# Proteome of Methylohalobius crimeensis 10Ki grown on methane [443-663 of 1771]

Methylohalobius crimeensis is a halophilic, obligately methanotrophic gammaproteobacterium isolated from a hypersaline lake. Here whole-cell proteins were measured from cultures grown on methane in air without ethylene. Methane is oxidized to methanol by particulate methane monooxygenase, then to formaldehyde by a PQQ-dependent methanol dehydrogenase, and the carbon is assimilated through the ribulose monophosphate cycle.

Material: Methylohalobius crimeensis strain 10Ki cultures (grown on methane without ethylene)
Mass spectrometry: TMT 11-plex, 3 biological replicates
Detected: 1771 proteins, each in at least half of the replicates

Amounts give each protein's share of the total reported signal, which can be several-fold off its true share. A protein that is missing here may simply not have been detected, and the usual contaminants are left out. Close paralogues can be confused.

443. hypothetical protein (WP_022948500.1); 540 ppm
444. glutamate-5-semialdehyde dehydrogenase (WP_026596240.1); 540 ppm
445. amidophosphoribosyltransferase (WP_022948628.1); 540 ppm
446. formylmethanofuran dehydrogenase subunit A (WP_022948240.1); 530 ppm
447. class II fumarate hydratase (WP_022949452.1); 530 ppm
448. 3-oxoacyl-ACP reductase FabG (WP_022948769.1); 530 ppm
449. PQQ-dependent catabolism-associated beta-propeller protein (WP_022949228.1); 530 ppm
450. TonB-dependent receptor (WP_022948372.1); 530 ppm
451. ABC transporter substrate-binding protein (WP_022947304.1); 530 ppm
452. M48 family metalloprotease (WP_022947434.1); 530 ppm
453. bifunctional demethylmenaquinone methyltransferase/2-methoxy-6-polyprenyl-1,4-benzoquinol methylase UbiE (WP_022949338.1); 530 ppm
454. histidinol dehydrogenase (WP_321162852.1); 520 ppm
455. PstS family phosphate ABC transporter substrate-binding protein (WP_022949326.1); 520 ppm
456. DUF1156 domain-containing protein (WP_022949216.1); 520 ppm
457. methylenetetrahydrofolate reductase (WP_022947645.1); 520 ppm
458. hypothetical protein (WP_022950101.1); 520 ppm
459. FAD/NAD(P)-binding oxidoreductase (WP_022948793.1); 510 ppm
460. acetolactate synthase 3 large subunit (WP_022947184.1); 510 ppm
461. 3-phosphoglycerate dehydrogenase family protein (WP_022947854.1); 510 ppm
462. DUF3450 domain-containing protein (WP_022949143.1); 510 ppm
463. 3-dehydroquinate synthase (WP_022949123.1); 510 ppm
464. phenylalanine--tRNA ligase subunit beta (WP_022947683.1); 510 ppm
465. outer membrane lipoprotein-sorting protein (WP_235044582.1); 510 ppm
466. 3-dehydroquinate synthase II (WP_022949847.1); 510 ppm
467. RNA-binding protein (WP_022947306.1); 510 ppm
468. DNA helicase II (WP_022947801.1); 510 ppm
469. protein-export chaperone SecB (WP_022948285.1); 510 ppm
470. DUF4823 domain-containing protein (WP_084684845.1); 510 ppm
471. XrtA/PEP-CTERM system-associated ATPase (WP_022948478.1); 510 ppm
472. hypothetical protein (WP_022947431.1); 510 ppm
473. Na(+)-translocating NADH-quinone reductase subunit C (WP_022948408.1); 500 ppm
474. bacterial ammonia monooxygenase, subunit AmoA (WP_022947315.1); 500 ppm
475. cytochrome c oxidase subunit II (WP_022948807.1); 500 ppm
476. beta-ketoacyl-ACP synthase III (WP_022948771.1); 500 ppm
477. glycosyltransferase family 4 protein (WP_022948497.1); 500 ppm
478. phytoene/squalene synthase family protein (WP_022947832.1); 500 ppm
479. roadblock/LC7 domain-containing protein (WP_022949200.1); 490 ppm
480. FAD/NAD(P)-binding oxidoreductase (WP_022947287.1); 490 ppm
481. glucose-1-phosphate thymidylyltransferase RfbA (WP_022949232.1); 490 ppm
482. 2-oxoglutarate dehydrogenase E1 component (WP_022948351.1); 490 ppm
483. alternate F1F0 ATPase, F1 subunit alpha (WP_022948705.1); 490 ppm
484. 3-phosphoshikimate 1-carboxyvinyltransferase (WP_026596276.1); 490 ppm
485. GvpL/GvpF family gas vesicle protein (WP_022949491.1); 490 ppm
486. sulfate transporter CysZ (WP_022947171.1); 490 ppm
487. ubiquinol-cytochrome c reductase iron-sulfur subunit (WP_022947717.1); 490 ppm
488. DUF4384 domain-containing protein (WP_022947445.1); 490 ppm
489. preprotein translocase subunit SecY (WP_022947616.1); 490 ppm
490. M48 family metallopeptidase (WP_022947850.1); 490 ppm
491. hypothetical protein (WP_152485975.1); 480 ppm
492. signal recognition particle-docking protein FtsY (WP_022948071.1); 480 ppm
493. multicopper oxidase domain-containing protein (WP_200861512.1); 480 ppm
494. site-2 protease family protein (WP_022949618.1); 480 ppm
495. hypothetical protein (WP_022949508.1); 480 ppm
496. NnrU family protein (WP_022949322.1); 480 ppm
497. malto-oligosyltrehalose trehalohydrolase (WP_022948251.1); 470 ppm
498. hypothetical protein (WP_022947274.1); 470 ppm
499. BON domain-containing protein (WP_051149766.1); 470 ppm
500. cytochrome c1 (WP_022947715.1); 470 ppm
501. isocitrate/isopropylmalate family dehydrogenase (WP_022947972.1); 470 ppm
502. phosphate ABC transporter ATP-binding protein PstB (WP_235044638.1); 470 ppm
503. sulfite exporter TauE/SafE family protein (WP_022947999.1); 470 ppm
504. Re/Si-specific NAD(P)(+) transhydrogenase subunit beta (WP_022947962.1); 470 ppm
505. bifunctional (p)ppGpp synthetase/guanosine-3',5'-bis(diphosphate) 3'-pyrophosphohydrolase (WP_022948053.1); 470 ppm
506. TRAP transporter substrate-binding protein (WP_026596722.1); 460 ppm
507. superoxide dismutase (WP_022948752.1); 460 ppm
508. slipin family protein (WP_022949414.1); 460 ppm
509. TolC family protein (WP_022947082.1); 460 ppm
510. cytochrome bc complex cytochrome b subunit (WP_022947716.1); 460 ppm
511. Ppx/GppA phosphatase family protein (WP_022949002.1); 460 ppm
512. serine hydroxymethyltransferase (WP_022948531.1); 460 ppm
513. tryptophan synthase subunit alpha (WP_022949611.1); 460 ppm
514. cell division protein ZapD (WP_022946980.1); 460 ppm
515. efflux RND transporter periplasmic adaptor subunit (WP_022948555.1); 460 ppm
516. AAA family ATPase (WP_022949738.1); 460 ppm
517. SDR family oxidoreductase (WP_022948751.1); 450 ppm
518. thioredoxin-disulfide reductase (WP_022948633.1); 450 ppm
519. GMC family oxidoreductase (WP_022949371.1); 450 ppm
520. hypothetical protein (WP_084685004.1); 450 ppm
521. polyphosphate kinase 1 (WP_235044672.1); 450 ppm
522. response regulator (WP_022947520.1); 450 ppm
523. 2-isopropylmalate synthase (WP_022947189.1); 450 ppm
524. outer membrane protein assembly factor BamD (WP_161623998.1); 450 ppm
525. tryptophan synthase subunit beta (WP_040575085.1); 450 ppm
526. sulfotransferase (WP_022948486.1); 450 ppm
527. NAD-dependent DNA ligase LigA (WP_022948707.1); 450 ppm
528. NADP-dependent methylenetetrahydromethanopterin/methylenetetrahydrofolate dehydrogenase (WP_022948883.1); 450 ppm
529. PEP-CTERM-box response regulator transcription factor (WP_022948294.1); 450 ppm
530. alpha-glucan family phosphorylase (WP_022946994.1); 450 ppm
531. hypothetical protein (WP_022950191.1); 450 ppm
532. 3'(2'),5'-bisphosphate nucleotidase CysQ (WP_022948422.1); 440 ppm
533. DNA-directed RNA polymerase subunit alpha (WP_022947620.1); 440 ppm
534. NADH:ubiquinone reductase (Na(+)-transporting) subunit F (WP_022948411.1); 440 ppm
535. OmpH family outer membrane protein (WP_022948298.1); 440 ppm
536. peptidylprolyl isomerase (WP_022950180.1); 440 ppm
537. hydroxylamine oxidation protein HaoB (WP_022949409.1); 440 ppm
538. multidrug efflux RND transporter permease subunit (WP_022948933.1); 440 ppm
539. 30S ribosomal protein S13 (WP_022947617.1); 440 ppm
540. chemotaxis protein CheB (WP_022949153.1); 440 ppm
541. DUF4398 domain-containing protein (WP_022949090.1); 430 ppm
542. Fe-S cluster assembly protein SufB (WP_022947915.1); 430 ppm
543. polysaccharide deacetylase family protein (WP_022948499.1); 430 ppm
544. asparagine synthase-related protein (WP_022948489.1); 430 ppm
545. Xaa-Pro aminopeptidase (WP_022950186.1); 430 ppm
546. SIMPL domain-containing protein (WP_022947113.1); 430 ppm
547. sodium-translocating pyrophosphatase (WP_022949106.1); 430 ppm
548. SIMPL domain-containing protein (WP_022949158.1); 430 ppm
549. HAMP domain-containing sensor histidine kinase (WP_022947631.1); 430 ppm
550. (2Fe-2S)-binding protein (WP_022949881.1); 430 ppm
551. DUF4410 domain-containing protein (WP_022947380.1); 430 ppm
552. pentapeptide repeat-containing protein (WP_022950032.1); 420 ppm
553. TraR/DksA family transcriptional regulator (WP_022948952.1); 420 ppm
554. flagellar hook protein FlgE (WP_022949441.1); 420 ppm
555. 3-deoxy-8-phosphooctulonate synthase (WP_022948783.1); 420 ppm
556. zinc-dependent alcohol dehydrogenase family protein (WP_022947706.1); 420 ppm
557. 2-oxoglutarate dehydrogenase complex dihydrolipoyllysine-residue succinyltransferase (WP_022948350.1); 420 ppm
558. efflux RND transporter periplasmic adaptor subunit (WP_161623997.1); 420 ppm
559. SPOR domain-containing protein (WP_022949608.1); 410 ppm
560. carbonate dehydratase (WP_026596209.1); 410 ppm
561. thiamine pyrophosphate-binding protein (WP_022947818.1); 410 ppm
562. hypothetical protein (WP_022947234.1); 410 ppm
563. serine--tRNA ligase (WP_022947860.1); 410 ppm
564. hypothetical protein (WP_022947285.1); 410 ppm
565. ATP-binding protein (WP_022950007.1); 410 ppm
566. EAL domain-containing protein (WP_022949702.1); 410 ppm
567. TIGR01777 family oxidoreductase (WP_022948942.1); 410 ppm
568. ribonuclease D (WP_022947635.1); 410 ppm
569. uroporphyrinogen decarboxylase (WP_022949121.1); 400 ppm
570. glycosyltransferase family 4 protein (WP_022948491.1); 400 ppm
571. XrtA/PEP-CTERM system histidine kinase PrsK (WP_022948293.1); 400 ppm
572. LysM peptidoglycan-binding domain-containing protein (WP_022948087.1); 400 ppm
573. DNRLRE domain-containing protein (WP_022949885.1); 400 ppm
574. penicillin-binding protein 1B (WP_022948450.1); 400 ppm
575. CBS domain-containing protein (WP_022948413.1); 400 ppm
576. ATP-binding cassette domain-containing protein (WP_022948787.1); 400 ppm
577. cbb3-type cytochrome c oxidase subunit I (WP_022949694.1); 390 ppm
578. quinone-dependent dihydroorotate dehydrogenase (WP_022948439.1); 390 ppm
579. methenyltetrahydromethanopterin cyclohydrolase (WP_022948591.1); 390 ppm
580. phosphate ABC transporter permease subunit PstC (WP_022949327.1); 390 ppm
581. 1,4-alpha-glucan branching protein domain-containing protein (WP_026596353.1); 390 ppm
582. transcription-repair coupling factor (WP_022949947.1); 390 ppm
583. cytochrome c oxidase subunit 3 (WP_022948067.1); 390 ppm
584. aldehyde dehydrogenase family protein (WP_026596657.1); 390 ppm
585. peptide chain release factor 3 (WP_022949056.1); 390 ppm
586. hypothetical protein (WP_200861523.1); 380 ppm
587. SUF system NifU family Fe-S cluster assembly protein (WP_022947909.1); 380 ppm
588. phenylalanine--tRNA ligase subunit alpha (WP_022947682.1); 380 ppm
589. PilW family protein (WP_022947032.1); 380 ppm
590. helicase-related protein (WP_022949215.1); 380 ppm
591. XrtA/PEP-CTERM system exopolysaccharide export protein (WP_022948473.1); 380 ppm
592. 30S ribosomal protein S20 (WP_022949566.1); 380 ppm
593. sodium:proton antiporter NhaD (WP_235044611.1); 380 ppm
594. Vi polysaccharide biosynthesis UDP-N-acetylglucosamine C-6 dehydrogenase TviB (WP_022948291.1); 380 ppm
595. nucleotide 5'-monophosphate nucleosidase PpnN (WP_022950194.1); 380 ppm
596. L-threonylcarbamoyladenylate synthase (WP_026596634.1); 380 ppm
597. Na+/H+ antiporter NhaC family protein (WP_022949418.1); 380 ppm
598. phosphoglucosamine mutase (WP_022949929.1); 370 ppm
599. type I-C CRISPR-associated protein Cas8c/Csd1 (WP_040574346.1); 370 ppm
600. cytochrome c (WP_152486014.1); 370 ppm
601. aspartate aminotransferase family protein (WP_022948199.1); 370 ppm
602. Tol-Pal system beta propeller repeat protein TolB (WP_200861612.1); 370 ppm
603. hypothetical protein (WP_022949078.1); 370 ppm
604. MBL fold metallo-hydrolase (WP_022948803.1); 370 ppm
605. magnesium transporter (WP_022947729.1); 370 ppm
606. PilN domain-containing protein (WP_022948043.1); 370 ppm
607. ThiF family adenylyltransferase (WP_022949365.1); 370 ppm
608. lytic murein transglycosylase B (WP_235044663.1); 370 ppm
609. TIGR01458 family HAD-type hydrolase (WP_022947974.1); 370 ppm
610. UDP-glucose/GDP-mannose dehydrogenase family protein (WP_022948626.1); 360 ppm
611. ABC transporter ATP-binding protein (WP_022950189.1); 360 ppm
612. preprotein translocase subunit SecG (WP_022949927.1); 360 ppm
613. cupin domain-containing protein (WP_022948842.1); 360 ppm
614. ribonuclease (WP_022948871.1); 360 ppm
615. FimV/HubP family polar landmark protein (WP_022947866.1); 360 ppm
616. leucine--tRNA ligase (WP_022949279.1); 360 ppm
617. 50S ribosomal protein L34 (WP_022949644.1); 360 ppm
618. ATP-dependent zinc metalloprotease FtsH (WP_022949674.1); 360 ppm
619. peptidase S10 (WP_161624018.1); 350 ppm
620. c-type cytochrome (WP_026596231.1); 350 ppm
621. FAD:protein FMN transferase (WP_152485988.1); 350 ppm
622. cysteine desulfurase (WP_022947910.1); 350 ppm
623. aspartate aminotransferase family protein (WP_022947828.1); 350 ppm
624. DUF2333 family protein (WP_022949206.1); 350 ppm
625. amino acid permease (WP_022947290.1); 350 ppm
626. acetyl-CoA carboxylase biotin carboxylase subunit (WP_022947794.1); 350 ppm
627. class I SAM-dependent methyltransferase (WP_022948453.1); 350 ppm
628. LPS export ABC transporter permease LptF (WP_084684852.1); 350 ppm
629. cytochrome D1 domain-containing protein (WP_084684778.1); 350 ppm
630. alanine dehydrogenase (WP_235044533.1); 350 ppm
631. Glu/Leu/Phe/Val dehydrogenase dimerization domain-containing protein (WP_022948882.1); 350 ppm
632. aspartate-semialdehyde dehydrogenase (WP_022947865.1); 350 ppm
633. HDOD domain-containing protein (WP_022949597.1); 350 ppm
634. thioredoxin TrxA (WP_026596388.1); 350 ppm
635. flagellar basal body-associated FliL family protein (WP_022947867.1); 350 ppm
636. quinolinate synthase NadA (WP_022948324.1); 350 ppm
637. acyl-[ACP]--phospholipid O-acyltransferase (WP_022948745.1); 350 ppm
638. LEA type 2 family protein (WP_022949220.1); 350 ppm
639. DUF6513 domain-containing protein (WP_022948442.1); 350 ppm
640. efflux RND transporter periplasmic adaptor subunit (WP_200861509.1); 350 ppm
641. peptidylprolyl isomerase (WP_022947513.1); 340 ppm
642. dipeptide ABC transporter ATP-binding protein (WP_022947300.1); 340 ppm
643. HPF/RaiA family ribosome-associated protein (WP_022950105.1); 340 ppm
644. YncE family protein (WP_022948233.1); 340 ppm
645. hypothetical protein (WP_022948826.1); 340 ppm
646. 4-hydroxy-tetrahydrodipicolinate reductase (WP_022949936.1); 340 ppm
647. class I SAM-dependent DNA methyltransferase (WP_022949969.1); 340 ppm
648. flavodoxin-dependent (E)-4-hydroxy-3-methylbut-2-enyl-diphosphate synthase (WP_022949606.1); 340 ppm
649. Fe-S cluster assembly protein SufD (WP_022947911.1); 340 ppm
650. SpoVR family protein (WP_022949380.1); 340 ppm
651. undecaprenyldiphospho-muramoylpentapeptide beta-N-acetylglucosaminyltransferase (WP_022949653.1); 340 ppm
652. hypothetical protein (WP_022948928.1); 340 ppm
653. phosphate-starvation-inducible PsiE family protein (WP_022950030.1); 340 ppm
654. NAD-dependent epimerase/dehydratase family protein (WP_026596506.1); 330 ppm
655. ribose-5-phosphate isomerase RpiA (WP_022947749.1); 330 ppm
656. cobalamin-independent methionine synthase II family protein (WP_022949753.1); 330 ppm
657. DsbE family thiol:disulfide interchange protein (WP_022949173.1); 330 ppm
658. dihydroxyacetone kinase subunit DhaK (WP_022949995.1); 330 ppm
659. endolytic transglycosylase MltG (WP_022948765.1); 330 ppm
660. 2-dehydropantoate 2-reductase (WP_022949389.1); 330 ppm
661. transporter (WP_022947077.1); 330 ppm
662. beta-ketoacyl-ACP synthase I (WP_022948961.1); 330 ppm
663. glycine--tRNA ligase subunit alpha (WP_022947665.1); 330 ppm